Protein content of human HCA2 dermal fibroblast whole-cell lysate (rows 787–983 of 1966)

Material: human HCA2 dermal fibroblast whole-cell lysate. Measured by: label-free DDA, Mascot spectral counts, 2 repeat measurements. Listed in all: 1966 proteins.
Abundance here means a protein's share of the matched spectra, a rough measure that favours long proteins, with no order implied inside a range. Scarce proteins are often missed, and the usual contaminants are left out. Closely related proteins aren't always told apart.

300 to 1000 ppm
  AHCYL1 (S-adenosylhomocysteine hydrolase-like protein 1)
  ATP2B1 (Plasma membrane calcium-transporting ATPase 1)
  CAV1 (Caveolin-1)
  CUL4B (Cullin-4B)
  EFTUD2 (116 kDa U5 small nuclear ribonucleoprotein component)
  EIF3C/EIF3CL (Eukaryotic translation initiation factor 3 subunit C)
  GPX1 (Glutathione peroxidase 1)
  HMGB1 (High mobility group protein B1)
  HS1BP3 (HCLS1-binding protein 3)
  IRF2BPL (Probable E3 ubiquitin-protein ligase IRF2BPL)
  MAPK1 (Mitogen-activated protein kinase 1)
  MYO1B (Unconventional myosin-Ib)
  NAP1L1 (Nucleosome assembly protein 1-like 1)
  NAPG (Gamma-soluble NSF attachment protein)
  NIT2 (Omega-amidase NIT2)
  NPLOC4 (Nuclear protein localization protein 4 homolog)
  PLOD3 (Multifunctional procollagen lysine hydroxylase and glycosyltransferase LH3)
  RCN3 (Reticulocalbin-3)
  RPL23 (Large ribosomal subunit protein uL14)
  RPL7 (Large ribosomal subunit protein uL30)
  RPLP2 (Large ribosomal subunit protein P2)
  SARS1 (Serine--tRNA ligase, cytoplasmic)
  SEC22B (Vesicle-trafficking protein SEC22b)
  SF3B3 (Splicing factor 3B subunit 3)
  SLK (STE20-like serine/threonine-protein kinase)
  SNX1 (Sorting nexin-1)
  SPAG9 (C-Jun-amino-terminal kinase-interacting protein 4)
  THRAP3 (Thyroid hormone receptor-associated protein 3)
  UQCRC1 (Cytochrome b-c1 complex subunit 1, mitochondrial)

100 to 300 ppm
  ACAA2 (3-ketoacyl-CoA thiolase, mitochondrial)
  ACADM (Medium-chain specific acyl-CoA dehydrogenase, mitochondrial)
  ACAT2 (Acetyl-CoA acetyltransferase, cytosolic)
  ACSF2 (Medium-chain acyl-CoA ligase ACSF2, mitochondrial)
  ADRM1 (Proteasomal ubiquitin receptor ADRM1)
  AHSA1 (Activator of 90 kDa heat shock protein ATPase homolog 1)
  AIDA (Axin interactor, dorsalization-associated protein)
  AIMP1 (Aminoacyl tRNA synthase complex-interacting multifunctional protein 1)
  ALAD (Delta-aminolevulinic acid dehydratase)
  ALDH6A1 (Methylmalonate-semialdehyde/malonate-semialdehyde dehydrogenase [acylating], mitochondrial)
  ALDH9A1 (4-trimethylaminobutyraldehyde dehydrogenase)
  ANKFY1 (Rabankyrin-5)
  APRT (Adenine phosphoribosyltransferase)
  ARFIP1 (Arfaptin-1)
  ARHGAP1 (Rho GTPase-activating protein 1)
  ARPC3 (Actin-related protein 2/3 complex subunit 3)
  ARPC4 (Actin-related protein 2/3 complex subunit 4)
  ARSA (Arylsulfatase A)
  ATP5PF (ATP synthase peripheral stalk subunit F6, mitochondrial)
  BAG2 (BAG family molecular chaperone regulator 2)
  BAG3 (BAG family molecular chaperone regulator 3)
  BAX (Apoptosis regulator BAX)
  BCAT1 (Branched-chain-amino-acid aminotransferase, cytosolic)
  BOLA2 (BolA-like protein 2)
  BTF3 (Transcription factor BTF3)
  CAB39 (Calcium-binding protein 39)
  CAP2 (Adenylyl cyclase-associated protein 2)
  CAPRIN1 (Caprin-1)
  CCDC124 (Coiled-coil domain-containing protein 124)
  CCDC22 (Coiled-coil domain-containing protein 22)
  CHMP4B (Charged multivesicular body protein 4b)
  CLTA (Clathrin light chain A)
  COTL1 (Coactosin-like protein)
  CPNE1 (Copine-1)
  CPNE3 (Copine-3)
  CRYZ (Quinone oxidoreductase)
  CTSZ (Cathepsin Z)
  DAZAP1 (DAZ-associated protein 1)
  DENR (Density-regulated protein)
  DHX15 (ATP-dependent RNA helicase DHX15)
  DLAT (Dihydrolipoyllysine-residue acetyltransferase component of pyruvate dehydrogenase complex, mitochondrial)
  DNAJC9 (DnaJ homolog subfamily C member 9)
  DST (Dystonin)
  DTYMK (Thymidylate kinase)
  DYNC1LI2 (Cytoplasmic dynein 1 light intermediate chain 2)
  DYNLL2 (Dynein light chain 2, cytoplasmic)
  ECH1 (Delta(3,5)-Delta(2,4)-dienoyl-CoA isomerase, mitochondrial)
  EIF3D (Eukaryotic translation initiation factor 3 subunit D)
  EIF3F (Eukaryotic translation initiation factor 3 subunit F)
  EIF4G2 (Eukaryotic translation initiation factor 4 gamma 2)
  EIF4H (Eukaryotic translation initiation factor 4H)
  ETF1 (Eukaryotic peptide chain release factor subunit 1)
  FBL (rRNA 2'-O-methyltransferase fibrillarin)
  FKBP15 (FK506-binding protein 15)
  FKBP2 (Peptidyl-prolyl cis-trans isomerase FKBP2)
  FKBP3 (Peptidyl-prolyl cis-trans isomerase FKBP3)
  FNDC3A (Fibronectin type-III domain-containing protein 3A)
  G3BP1 (Ras GTPase-activating protein-binding protein 1)
  GALK1 (Galactokinase)
  GIPC1 (PDZ domain-containing protein GIPC1)
  GLRX (Glutaredoxin-1)
  GMFB (Glia maturation factor beta)
  GNAI2 (Guanine nucleotide-binding protein G(i) subunit alpha-2)
  GNB2 (Guanine nucleotide-binding protein G(I)/G(S)/G(T) subunit beta-2)
  GRB2 (Growth factor receptor-bound protein 2)
  GRIPAP1 (GRIP1-associated protein 1)
  GRPEL1 (GrpE protein homolog 1, mitochondrial)
  GSDME (Gasdermin-E)
  GSPT1 (Eukaryotic peptide chain release factor GTP-binding subunit ERF3A)
  GSTK1 (Glutathione S-transferase kappa 1)
  H2AZ2/H2AZ1 (Histone H2A.V)
  HADH (Hydroxyacyl-coenzyme A dehydrogenase, mitochondrial)
  HARS1 (Histidine--tRNA ligase, cytoplasmic)
  HEBP2 (Heme-binding protein 2)
  HLA-B (HLA class I histocompatibility antigen, B alpha chain)
  IFIT2 (Interferon-induced protein with tetratricopeptide repeats 2)
  IGFBP7 (Insulin-like growth factor-binding protein 7)
  IPO5 (Importin-5)
  LAMP2 (Lysosome-associated membrane glycoprotein 2)
  LAMTOR2 (Ragulator complex protein LAMTOR2)
  LARS1 (Leucine--tRNA ligase, cytoplasmic)
  LUC7L2 (Putative RNA-binding protein Luc7-like 2)
  LUM (Lumican)
  MAT2B (Methionine adenosyltransferase 2 subunit beta)
  MCTS1 (Malignant T-cell-amplified sequence 1)
  MRPS31 (Small ribosomal subunit protein mS31)
  MYO18A (Unconventional myosin-XVIIIa)
  NAPA (Alpha-soluble NSF attachment protein)
  NARS1 (Asparagine--tRNA ligase, cytoplasmic)
  NHP2 (H/ACA ribonucleoprotein complex subunit 2)
  NOMO1 (BOS complex subunit NOMO1)
  NUTF2 (Nuclear transport factor 2)
  OXSR1 (Serine/threonine-protein kinase OSR1)
  P4HA2 (Prolyl 4-hydroxylase subunit alpha-2)
  PAK2 (Serine/threonine-protein kinase PAK 2)
  PARP4 (Protein mono-ADP-ribosyltransferase PARP4)
  PBXIP1 (Pre-B-cell leukemia transcription factor-interacting protein 1)
  PCNA (Proliferating cell nuclear antigen)
  PCNP (PEST proteolytic signal-containing nuclear protein)
  PDCD4 (Programmed cell death protein 4)
  PFDN2 (Prefoldin subunit 2)
  PGM3 (Phosphoacetylglucosamine mutase)
  PLEKHO2 (Pleckstrin homology domain-containing family O member 2)
  PPP1R12A (Protein phosphatase 1 regulatory subunit 12A)
  PPP3R1 (Calcineurin subunit B type 1)
  PRPF8 (Pre-mRNA-processing-splicing factor 8)
  PSIP1 (PC4 and SFRS1-interacting protein)
  PSMA1 (Proteasome subunit alpha type-1)
  PSMD10 (26S proteasome non-ATPase regulatory subunit 10)
  PSMD9 (26S proteasome non-ATPase regulatory subunit 9)
  PSME2 (Proteasome activator complex subunit 2)
  PSPC1 (Paraspeckle component 1)
  PTPN11 (Tyrosine-protein phosphatase non-receptor type 11)
  QARS1 (Glutamine--tRNA ligase)
  QDPR (Dihydropteridine reductase)
  RAB2A (Ras-related protein Rab-2A)
  RAB5C (Ras-related protein Rab-5C)
  RAD23A (UV excision repair protein RAD23 homolog A)
  RAN (GTP-binding nuclear protein Ran)
  RBPMS (RNA-binding protein with multiple splicing)
  RPE (Ribulose-phosphate 3-epimerase)
  RPL26L1/RPL26 (Ribosomal protein uL24-like)
  RPL27A (Large ribosomal subunit protein uL15)
  RPL38 (Large ribosomal subunit protein eL38)
  RPL5 (Large ribosomal subunit protein uL18)
  RPS10 (Small ribosomal subunit protein eS10)
  RPS14 (Small ribosomal subunit protein uS11)
  RPS20 (Small ribosomal subunit protein uS10)
  RPS24 (Small ribosomal subunit protein eS24)
  RPS5 (Small ribosomal subunit protein uS7)
  RPS6 (Small ribosomal subunit protein eS6)
  RSU1 (Ras suppressor protein 1)
  SAE1 (SUMO-activating enzyme subunit 1)
  SARNP (SAP domain-containing ribonucleoprotein)
  SCARB2 (Lysosome membrane protein 2)
  SCIN (Adseverin)
  SERPINB1 (Leukocyte elastase inhibitor)
  SF3B1 (Splicing factor 3B subunit 1)
  SH3GLB1 (Endophilin-B1)
  SLC25A5 (ADP/ATP translocase 2)
  SLIRP (SRA stem-loop-interacting RNA-binding protein, mitochondrial)
  SMARCC2 (SWI/SNF complex subunit SMARCC2)
  SNTB1 (Beta-1-syntrophin)
  SNW1 (SNW domain-containing protein 1)
  SRI (Sorcin)
  SRM (Spermidine synthase)
  SRP14 (Signal recognition particle 14 kDa protein)
  SRRM2 (Serine/arginine repetitive matrix protein 2)
  SSBP1 (Single-stranded DNA-binding protein, mitochondrial)
  STAU1 (Double-stranded RNA-binding protein Staufen homolog 1)
  SUB1 (Activated RNA polymerase II transcriptional coactivator p15)
  SUMF2 (Inactive C-alpha-formylglycine-generating enzyme 2)
  TAF15 (TATA-binding protein-associated factor 2N)
  TBL1XR1 (F-box-like/WD repeat-containing protein TBL1XR1)
  TCERG1 (Transcription elongation regulator 1)
  TJP1 (Tight junction protein 1)
  TJP2 (Tight junction protein 2)
  TP53BP1 (TP53-binding protein 1)
  TPBG (Trophoblast glycoprotein)
  TRIP11 (Thyroid receptor-interacting protein 11)
  TSN (Translin)
  TXNDC17 (Thioredoxin domain-containing protein 17)
  UBA52/RPS27A/UBB/… (Ubiquitin-ribosomal protein eL40 fusion protein)
  UBE2L6 (Ubiquitin/ISG15-conjugating enzyme E2 L6)
  UGGT1 (UDP-glucose:glycoprotein glucosyltransferase 1)
  UROD (Uroporphyrinogen decarboxylase)
  VPS29 (Vacuolar protein sorting-associated protein 29)
  WASH2P/WASH3P (WAS protein family homolog 2)